# Thiamine thiazole synthase (THI4) in Saccharomyces cerevisiae

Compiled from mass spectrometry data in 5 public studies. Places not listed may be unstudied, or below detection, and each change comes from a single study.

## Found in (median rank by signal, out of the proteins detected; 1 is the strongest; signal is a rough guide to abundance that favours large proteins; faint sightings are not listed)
- colonies	#78 of 2500 (1 study)

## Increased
- Saccharomyces cerevisiae cells; 30 min recovery vs YPE growth, wild type: 2x (n=3)
- Saccharomyces cerevisiae cells; 2 h recovery vs YPE growth, wild type: 2.6x (n=3)
- clarified lysate of Saccharomyces cerevisiae BY4742 cells from log-phase culture; desiccated and rehydrated soluble fraction vs total lysate: 2.2x (n=3)

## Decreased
- Saccharomyces cerevisiae W303-derived yeast cells; pho81 deletion vs wild type, both under phosphate starvation: quantified only in WT phosphate-starved (n=3)
- Saccharomyces cerevisiae W303-derived yeast cells; atg13 pho81 double deletion vs wild type, both under phosphate starvation: quantified only in WT phosphate-starved (n=3)

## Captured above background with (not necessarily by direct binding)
- anti-FLAG pull-downs from Saccharomyces cerevisiae cells; Cdc48-FLAG pull-down vs untagged control, at 48 h of growth: 5.3x (n=4)